Danio rerio Vacuolar protein-sorting-associated protein 25 (vps25)

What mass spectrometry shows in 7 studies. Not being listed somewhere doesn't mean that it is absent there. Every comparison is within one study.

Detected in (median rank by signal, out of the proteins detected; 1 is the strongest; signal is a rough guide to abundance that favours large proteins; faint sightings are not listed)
retina	#790 of 1300 (1 study)
eye	#1600 of 2700 (1 study)
ventricle	#2600 of 5000 (1 study)
larval trunk	#2800 of 5700 (1 study)
atrium	#3100 of 5300 (1 study)
PAC2 cells	#3700 of 6400 (1 study)
liver	#3400 of 5200 (1 study)
embryo	#4600 of 7700 (1 study)